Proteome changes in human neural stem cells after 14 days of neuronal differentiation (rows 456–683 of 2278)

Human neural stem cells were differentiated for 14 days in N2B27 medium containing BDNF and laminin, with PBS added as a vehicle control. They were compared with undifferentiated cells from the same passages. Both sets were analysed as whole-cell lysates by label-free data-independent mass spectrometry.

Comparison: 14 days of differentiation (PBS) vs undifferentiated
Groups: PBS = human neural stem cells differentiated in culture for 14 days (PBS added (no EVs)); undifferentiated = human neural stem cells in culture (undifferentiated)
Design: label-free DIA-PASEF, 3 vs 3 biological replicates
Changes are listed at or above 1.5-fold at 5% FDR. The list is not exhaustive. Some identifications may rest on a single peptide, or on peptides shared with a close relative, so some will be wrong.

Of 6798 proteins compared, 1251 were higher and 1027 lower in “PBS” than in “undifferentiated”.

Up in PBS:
GDPD1, Lysophospholipase D GDPD1: 3.6×, 3/3 agree, q=5e-05
GNG7, Guanine nucleotide-binding protein G(I)/G(S)/G(O) subunit gamma-7: 3.6×, 3/3 agree, q=0.0002
HECTD4, Probable E3 ubiquitin-protein ligase HECTD4: 3.6×, 3/3 agree, q=8e-07
FMN2, Formin-2: 3.6×, 3/3 agree, q=0.0002
AMER2, APC membrane recruitment protein 2: 3.6×, 3/3 agree, q=0.0002
SERPINI1, Neuroserpin: 3.6×, 3/3 agree, q=9e-05
SEPTIN6, Septin-6: 3.6×, 3/3 agree, q=2e-07
GAP43, Neuromodulin: 3.6×, 3/3 agree, q=6e-07
CPLX2, Complexin-2: 3.6×, 3/3 agree, q=6e-07
RTN3, Reticulon-3: 3.5×, 3/3 agree, q=5e-05
BMPR2, Bone morphogenetic protein receptor type-2: 3.5×, 3/3 agree, q=0.001
GDI1, Rab GDP dissociation inhibitor alpha: 3.5×, 3/3 agree, q=6e-07
ALDH5A1, Succinate-semialdehyde dehydrogenase, mitochondrial: 3.5×, 3/3 agree, q=6e-07
PLXNA2, Plexin-A2: 3.5×, 3/3 agree, q=9e-07
ATP9A, Probable phospholipid-transporting ATPase IIA: 3.5×, 3/3 agree, q=3e-06
PLP1, Myelin proteolipid protein: 3.5×, 3/3 agree, q=8e-05
CRMP1, Dihydropyrimidinase-related protein 1: 3.4×, 3/3 agree, q=1e-07
GABRB3, Gamma-aminobutyric acid receptor subunit beta-3: 3.4×, 3/3 agree, q=1e-05
SLIT1, Slit homolog 1 protein: 3.4×, 3/3 agree, q=2e-06
TSPAN13, Tetraspanin-13: 3.4×, 3/3 agree, q=5e-06
VAMP2, Vesicle-associated membrane protein 2: 3.4×, 3/3 agree, q=2e-05
HSPA12A, Heat shock 70 kDa protein 12A: 3.4×, 3/3 agree, q=2e-07
NGFR, Tumor necrosis factor receptor superfamily member 16: 3.4×, 3/3 agree, q=2e-06
TSC22D3, TSC22 domain family protein 3: 3.4×, 3/3 agree, q=4e-05
FAM169A, Soluble lamin-associated protein of 75 kDa: 3.4×, 3/3 agree, q=9e-06
CNTN2, Contactin-2: 3.3×, 3/3 agree, q=2e-06
LGR4, Leucine-rich repeat-containing G-protein coupled receptor 4: 3.3×, 3/3 agree, q=0.0002
EPB41, Protein 4.1: 3.3×, 3/3 agree, q=3e-07
LSAMP, Limbic system-associated membrane protein: 3.3×, 3/3 agree, q=1e-06
FGFR3, Fibroblast growth factor receptor 3: 3.3×, 3/3 agree, q=0.002
GLRX, Glutaredoxin-1: 3.3×, 3/3 agree, q=3e-07
RGMB, Repulsive guidance molecule B: 3.3×, 3/3 agree, q=0.0003
SV2A, Synaptic vesicle glycoprotein 2A: 3.3×, 3/3 agree, q=1e-05
SLC4A8, Electroneutral sodium bicarbonate exchanger 1: 3.3×, 3/3 agree, q=0.0008
IGSF3, Immunoglobulin superfamily member 3: 3.3×, 3/3 agree, q=1e-06
GNB2, Guanine nucleotide-binding protein G(I)/G(S)/G(T) subunit beta-2: 3.3×, 3/3 agree, q=2e-07
LRP1, Prolow-density lipoprotein receptor-related protein 1: 3.3×, 3/3 agree, q=2e-07
PGAP1, GPI inositol-deacylase: 3.2×, 3/3 agree, q=2e-06
TBC1D24, TBC1 domain family member 24: 3.2×, 3/3 agree, q=7e-07
RTN4R, Reticulon-4 receptor: 3.2×, 3/3 agree, q=0.0002
CBARP, Voltage-dependent calcium channel beta subunit-associated regulatory protein: 3.2×, 3/3 agree, q=0.0001
MED7, Mediator of RNA polymerase II transcription subunit 7: 3.2×, 3/3 agree, q=0.0001
MT-ND6, NADH-ubiquinone oxidoreductase chain 6: 3.2×, 3/3 agree, q=2e-05
ADGRG1, Adhesion G-protein coupled receptor G1: 3.2×, 3/3 agree, q=3e-06
ZC2HC1A, Zinc finger C2HC domain-containing protein 1A: 3.2×, 3/3 agree, q=5e-06
WNT5A/WNT5B, Protein Wnt-5a: 3.2×, 3/3 agree, q=0.002
PNRC1, Proline-rich nuclear receptor coactivator 1: 3.2×, 3/3 agree, q=3e-05
GDAP1, Ganglioside-induced differentiation-associated protein 1: 3.2×, 3/3 agree, q=8e-08
AGAP3, Arf-GAP with GTPase, ANK repeat and PH domain-containing protein 3: 3.2×, 3/3 agree, q=1e-06
SLC36A1, Proton-coupled amino acid transporter 1: 3.1×, 2/2 agree, q=0.007
CRABP2, Cellular retinoic acid-binding protein 2: 3.1×, 3/3 agree, q=1e-06
SVIP, Small VCP/p97-interacting protein: 3.1×, 3/3 agree, q=4e-06
TTC9, Tetratricopeptide repeat protein 9A: 3.1×, 3/3 agree, q=0.008
PTPRS, Receptor-type tyrosine-protein phosphatase S: 3.1×, 3/3 agree, q=1e-06
AP3B2, AP-3 complex subunit beta-2: 3.1×, 3/3 agree, q=2e-06
NEDD4L, E3 ubiquitin-protein ligase NEDD4-like: 3.1×, 3/3 agree, q=2e-05
CASK, Peripheral plasma membrane protein CASK: 3.1×, 3/3 agree, q=3e-07
MAST1, Microtubule-associated serine/threonine-protein kinase 1: 3.1×, 3/3 agree, q=0.003
CNTFR, Ciliary neurotrophic factor receptor subunit alpha: 3.1×, 3/3 agree, q=1e-06
ABCA3, Phospholipid-transporting ATPase ABCA3: 3.1×, 3/3 agree, q=0.002
PPP3CA, Protein phosphatase 3 catalytic subunit alpha: 3.1×, 3/3 agree, q=2e-07
SYNJ1, Synaptojanin-1: 3.1×, 3/3 agree, q=3e-05
PLXNA3, Plexin-A3: 3.1×, 3/3 agree, q=1e-06
CXADR, Coxsackievirus and adenovirus receptor: 3.1×, 3/3 agree, q=8e-07
ROBO1, Roundabout homolog 1: 3×, 3/3 agree, q=4e-05
MKRN1, E3 ubiquitin-protein ligase makorin-1: 3×, 3/3 agree, q=0.0003
CACNB1, Voltage-dependent L-type calcium channel subunit beta-1: 3×, 3/3 agree, q=0.02
TTYH3, Protein tweety homolog 3: 3×, 3/3 agree, q=2e-05
NRXN1, Neurexin-1: 3×, 3/3 agree, q=0.0001
SH3PXD2A, SH3 and PX domain-containing protein 2A: 3×, 3/3 agree, q=0.01
WRN, Bifunctional 3'-5' exonuclease/ATP-dependent helicase WRN: 3×, 3/3 agree, q=4e-05
WDR47, WD repeat-containing protein 47: 3×, 3/3 agree, q=2e-06
TAGLN3, Transgelin-3: 3×, 3/3 agree, q=2e-07
PTPRD, Receptor-type tyrosine-protein phosphatase delta: 3×, 3/3 agree, q=1e-05
MGST3, Glutathione S-transferase 3, mitochondrial: 3×, 3/3 agree, q=0.0001
CTIF, CBP80/20-dependent translation initiation factor: 3×, 3/3 agree, q=1e-05
MTFR1L, Mitochondrial fission regulator 1-like: 3×, 3/3 agree, q=5e-06
CRACD, Capping protein-inhibiting regulator of actin dynamics: 3×, 3/3 agree, q=9e-06
BLTP1, Bridge-like lipid transfer protein family member 1: 2.9×, 3/3 agree, q=0.005
LGALS3BP, Galectin-3-binding protein: 2.9×, 3/3 agree, q=6e-06
CELF3, CUGBP Elav-like family member 3: 2.9×, 3/3 agree, q=9e-06
NRCAM, Neuronal cell adhesion molecule: 2.9×, 3/3 agree, q=4e-07
CDKN1B, Cyclin-dependent kinase inhibitor 1B: 2.9×, 3/3 agree, q=7e-06
SYT1, Synaptotagmin-1: 2.9×, 3/3 agree, q=5e-06
CNNM2, Metal transporter CNNM2: 2.9×, 3/3 agree, q=2e-05
CACNA2D2, Voltage-dependent calcium channel subunit alpha-2/delta-2: 2.9×, 3/3 agree, q=9e-07
KRAS, GTPase KRas: 2.9×, 3/3 agree, q=1e-07
MTCL3, Microtubule cross-linking factor 3: 2.9×, 3/3 agree, q=8e-07
PDE10A, cAMP and cAMP-inhibited cGMP 3',5'-cyclic phosphodiesterase 10A: 2.9×, 3/3 agree, q=3e-05
RAP2A, Ras-related protein Rap-2a: 2.9×, 3/3 agree, q=2e-05
ATP6V0A1, V-type proton ATPase 116 kDa subunit a 1: 2.9×, 3/3 agree, q=4e-06
F8A1, 40-kDa huntingtin-associated protein: 2.9×, 3/3 agree, q=0.006
NEFM, Neurofilament medium polypeptide: 2.9×, 3/3 agree, q=1e-05
TENM4, Teneurin-4: 2.8×, 3/3 agree, q=7e-06
ATP2B4, Plasma membrane calcium-transporting ATPase 4: 2.8×, 3/3 agree, q=1e-06
TP53I11, Tumor protein p53-inducible protein 11: 2.8×, 3/3 agree, q=9e-07
SEZ6L2, Seizure 6-like protein 2: 2.8×, 3/3 agree, q=7e-06
ATP6V1G2, V-type proton ATPase subunit G 2: 2.8×, 3/3 agree, q=0.0001
CRABP1, Cellular retinoic acid-binding protein 1: 2.8×, 3/3 agree, q=1e-06
AMPH, Amphiphysin: 2.8×, 3/3 agree, q=2e-06
DTX3, Probable E3 ubiquitin-protein ligase DTX3: 2.8×, 3/3 agree, q=1e-05
CEP76, Centrosomal protein of 76 kDa: 2.8×, 3/3 agree, q=0.004
FUCA1, Tissue alpha-L-fucosidase: 2.8×, 3/3 agree, q=9e-06

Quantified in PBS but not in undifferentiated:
ZNF260, Zinc finger protein 260: 3/3 replicates
ABCB8, Mitochondrial potassium channel ATP-binding subunit: 3/3 replicates
RBL2, Retinoblastoma-like protein 2: 3/3 replicates
GRID2, Glutamate receptor ionotropic, delta-2: 3/3 replicates
MINDY1, Ubiquitin carboxyl-terminal hydrolase MINDY-1: 3/3 replicates
MAPK8IP1, C-Jun-amino-terminal kinase-interacting protein 1: 3/3 replicates
JMJD7, Bifunctional peptidase and (3S)-lysyl hydroxylase JMJD7: 3/3 replicates
GRIK2, Glutamate receptor ionotropic, kainate 2: 3/3 replicates
RGL2, Ral guanine nucleotide dissociation stimulator-like 2: 3/3 replicates
FHOD3, FH1/FH2 domain-containing protein 3: 3/3 replicates
ZFYVE9, Zinc finger FYVE domain-containing protein 9: 3/3 replicates
SLC41A3, Solute carrier family 41 member 3: 3/3 replicates
PPM1H, Protein phosphatase 1H: 3/3 replicates
RFX5, DNA-binding protein RFX5: 3/3 replicates
FRRS1L, DOMON domain-containing protein FRRS1L: 3/3 replicates
KMT2E, Inactive histone-lysine N-methyltransferase 2E: 3/3 replicates
NYAP1, Neuronal tyrosine-phosphorylated phosphoinositide-3-kinase adapter 1: 3/3 replicates
SLC6A11, Sodium- and chloride-dependent GABA transporter 3: 3/3 replicates
PKIA, cAMP-dependent protein kinase inhibitor alpha: 3/3 replicates
TCF4, Transcription factor 4: 3/3 replicates
SMIM13, Small integral membrane protein 13: 3/3 replicates
DOP1B, Protein DOP1B: 3/3 replicates

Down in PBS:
DSP, Desmoplakin: 2.7×, 2/2 agree, q=0.01
KNSTRN, Small kinetochore-associated protein: 2.7×, 2/2 agree, q=0.0005
ZYX, Zyxin: 2.7×, 3/3 agree, q=6e-07
FLNC, Filamin-C: 2.7×, 3/3 agree, q=1e-06
PIMREG, Protein PIMREG: 2.7×, 2/2 agree, q=0.0005
FLNB, Filamin-B: 2.7×, 3/3 agree, q=2e-06
CNN1, Calponin-1: 2.6×, 3/3 agree, q=8e-05
IMP3, U3 small nucleolar ribonucleoprotein protein IMP3: 2.6×, 3/3 agree, q=6e-06
EIF4H, Eukaryotic translation initiation factor 4H: 2.6×, 3/3 agree, q=4e-05
FABP7, Fatty acid-binding protein, brain: 2.6×, 3/3 agree, q=8e-07
CEP192, Centrosomal protein of 192 kDa: 2.6×, 2/2 agree, q=0.009
RPS20, Small ribosomal subunit protein uS10: 2.6×, 3/3 agree, q=0.0003
SKA3, Spindle and kinetochore-associated protein 3: 2.6×, 3/3 agree, q=0.001
LIMS1, LIM and senescent cell antigen-like-containing domain protein 1: 2.6×, 3/3 agree, q=4e-06
RPL10A, Large ribosomal subunit protein uL1: 2.6×, 3/3 agree, q=0.0001
RSL24D1, Probable ribosome biogenesis protein RLP24: 2.6×, 3/3 agree, q=7e-05
RRP7A, Ribosomal RNA-processing protein 7 homolog A: 2.6×, 3/3 agree, q=7e-06
TMEM109, Voltage-gated monoatomic cation channel TMEM109: 2.6×, 3/3 agree, q=9e-06
TNS3, Tensin-3: 2.6×, 3/3 agree, q=6e-06
MCM7, DNA replication licensing factor MCM7: 2.6×, 3/3 agree, q=2e-06
FBLN1, Fibulin-1: 2.5×, 3/3 agree, q=2e-05
ORC6, Origin recognition complex subunit 6: 2.5×, 3/3 agree, q=3e-06
ELOVL1, Very long chain fatty acid elongase 1: 2.5×, 3/3 agree, q=8e-05
ASB3, Ankyrin repeat and SOCS box protein 3: 2.5×, 2/2 agree, q=0.002
TWSG1, Twisted gastrulation protein homolog 1: 2.5×, 2/2 agree, q=0.002
LARP4, La-related protein 4: 2.5×, 3/3 agree, q=5e-06
SCD, Stearoyl-CoA desaturase: 2.5×, 3/3 agree, q=9e-07
PFKP, ATP-dependent 6-phosphofructokinase, platelet type: 2.5×, 3/3 agree, q=2e-06
IFI16, Gamma-interferon-inducible protein 16: 2.5×, 3/3 agree, q=0.0001
ELOVL5, Very long chain fatty acid elongase 5: 2.5×, 3/3 agree, q=4e-06
GSN, Gelsolin: 2.5×, 3/3 agree, q=2e-06
DNAJC1, DnaJ homolog subfamily C member 1: 2.5×, 3/3 agree, q=0.001
SKA1, SKA complex subunit 1: 2.5×, 3/3 agree, q=0.0003
RAD18, E3 ubiquitin-protein ligase RAD18: 2.5×, 3/3 agree, q=0.001
TUFT1, Tuftelin: 2.5×, 2/2 agree, q=0.02
SLC2A1, Solute carrier family 2, facilitated glucose transporter member 1: 2.5×, 3/3 agree, q=1e-05
ESYT1, Extended synaptotagmin-1: 2.5×, 3/3 agree, q=3e-06
FBN2, Fibrillin-2: 2.5×, 3/3 agree, q=1e-05
BCAT1, Branched-chain-amino-acid aminotransferase, cytosolic: 2.5×, 3/3 agree, q=8e-07
P3H3, Prolyl 3-hydroxylase 3: 2.5×, 2/2 agree, q=0.0004
FANCD2, Fanconi anemia group D2 protein: 2.5×, 3/3 agree, q=0.001
LTV1, Protein LTV1 homolog: 2.5×, 3/3 agree, q=1e-05
HOXB9, Homeobox protein Hox-B9: 2.5×, 3/3 agree, q=6e-06
CERS5, Ceramide synthase 5: 2.5×, 3/3 agree, q=2e-05
TOP2A, DNA topoisomerase 2-alpha: 2.5×, 3/3 agree, q=2e-06
DIMT1, Dimethyladenosine transferase: 2.5×, 3/3 agree, q=1e-05
MPHOSPH10, U3 small nucleolar ribonucleoprotein protein MPP10: 2.5×, 3/3 agree, q=0.001
SEC24D, Protein transport protein Sec24D: 2.5×, 3/3 agree, q=2e-05
SEC14L1, SEC14-like protein 1: 2.5×, 3/3 agree, q=0.0002
KIF22, Kinesin-like protein KIF22: 2.4×, 3/3 agree, q=2e-06
BRIX1, Ribosome biogenesis protein BRX1 homolog: 2.4×, 3/3 agree, q=0.0005
HLA-A, HLA class I histocompatibility antigen, A alpha chain: 2.4×, 3/3 agree, q=0.0007
MYL12B/MYL12A, Myosin regulatory light chain 12B: 2.4×, 3/3 agree, q=7e-07
ILK, Scaffold protein ILK: 2.4×, 3/3 agree, q=2e-06
HK2, Hexokinase-2: 2.4×, 3/3 agree, q=8e-07
RRBP1, Ribosome-binding protein 1: 2.4×, 3/3 agree, q=1e-06
ARID3A, AT-rich interactive domain-containing protein 3A: 2.4×, 3/3 agree, q=3e-06
NEXN, Nexilin: 2.4×, 3/3 agree, q=0.0009
SKP2, S-phase kinase-associated protein 2: 2.4×, 3/3 agree, q=1e-05
PIK3AP1, Phosphoinositide 3-kinase adapter protein 1: 2.4×, 3/3 agree, q=0.0007
BAZ1A, Bromodomain adjacent to zinc finger domain protein 1A: 2.4×, 3/3 agree, q=3e-05
CDC123, Translation initiation factor eIF2 assembly protein: 2.4×, 3/3 agree, q=5e-06
ECD, Protein ecdysoneless homolog: 2.4×, 3/3 agree, q=0.001
UBE2J2, Ubiquitin-conjugating enzyme E2 J2: 2.4×, 2/2 agree, q=0.04
RPS21, Small ribosomal subunit protein eS21: 2.4×, 3/3 agree, q=3e-05
METAP2, Methionine aminopeptidase 2: 2.4×, 3/3 agree, q=2e-06
SQLE, Squalene monooxygenase: 2.4×, 3/3 agree, q=4e-06
MCL1, Induced myeloid leukemia cell differentiation protein Mcl-1: 2.4×, 3/3 agree, q=0.0002
UHRF1, E3 ubiquitin-protein ligase UHRF1: 2.4×, 3/3 agree, q=1e-05
TMSB4X, Thymosin beta-4: 2.4×, 3/3 agree, q=5e-05
UTP15, U3 small nucleolar RNA-associated protein 15 homolog: 2.4×, 3/3 agree, q=8e-06
CHRAC1, Chromatin accessibility complex protein 1: 2.4×, 3/3 agree, q=6e-05
SLC25A32, Solute carrier family 25 member 32: 2.4×, 3/3 agree, q=0.02
ZC3HAV1, Zinc finger CCCH-type antiviral protein 1: 2.4×, 3/3 agree, q=5e-05
HMGA2, High mobility group protein HMGI-C: 2.4×, 3/3 agree, q=5e-05
CDK4, Cyclin-dependent kinase 4: 2.4×, 3/3 agree, q=0.0001
PLOD3, Multifunctional procollagen lysine hydroxylase and glycosyltransferase LH3: 2.4×, 3/3 agree, q=4e-06
DDX52, Probable ATP-dependent RNA helicase DDX52: 2.4×, 3/3 agree, q=1e-05
RIOK2, Serine/threonine-protein kinase RIO2: 2.4×, 3/3 agree, q=0.01
ANXA6, Annexin A6: 2.4×, 3/3 agree, q=1e-06
RPS12, Small ribosomal subunit protein eS12: 2.4×, 3/3 agree, q=7e-05
CDC20, Cell division cycle protein 20 homolog: 2.4×, 3/3 agree, q=0.002
NIFK, MKI67 FHA domain-interacting nucleolar phosphoprotein: 2.4×, 3/3 agree, q=4e-06
WDR55, WD repeat-containing protein 55: 2.4×, 3/3 agree, q=0.0007
SORBS2, Sorbin and SH3 domain-containing protein 2: 2.3×, 3/3 agree, q=6e-06
FAM210B, Protein FAM210B, mitochondrial: 2.3×, 2/2 agree, q=0.004
POLR1D, DNA-directed RNA polymerases I and III subunit RPAC2: 2.3×, 3/3 agree, q=4e-05
FDFT1, Squalene synthase: 2.3×, 3/3 agree, q=2e-06
NOC4L, Nucleolar complex protein 4 homolog: 2.3×, 3/3 agree, q=1e-05
CRTAP, Cartilage-associated protein: 2.3×, 3/3 agree, q=5e-06
RPS17, Small ribosomal subunit protein eS17: 2.3×, 3/3 agree, q=6e-06
CLN6, Ceroid-lipofuscinosis neuronal protein 6: 2.3×, 3/3 agree, q=0.0001
CHAF1B, Chromatin assembly factor 1 subunit B: 2.3×, 3/3 agree, q=2e-05
ITGB1, Integrin beta-1: 2.3×, 3/3 agree, q=7e-07
MANEA, Glycoprotein endo-alpha-1,2-mannosidase: 2.3×, 2/2 agree, q=0.0005
ANXA5, Annexin A5: 2.3×, 3/3 agree, q=1e-06
VIM, Vimentin: 2.3×, 3/3 agree, q=2e-06
BANF1, Barrier-to-autointegration factor: 2.3×, 3/3 agree, q=9e-06
HSP90AA2P, Heat shock protein HSP 90-alpha A2: 2.3×, 3/3 agree, q=0.0004
DDX47, Probable ATP-dependent RNA helicase DDX47: 2.3×, 3/3 agree, q=1e-06
TRIP6, Thyroid receptor-interacting protein 6: 2.3×, 3/3 agree, q=0.0001
CCDC137, Coiled-coil domain-containing protein 137: 2.3×, 3/3 agree, q=0.002
IRF2BP2, Interferon regulatory factor 2-binding protein 2: 2.3×, 3/3 agree, q=4e-05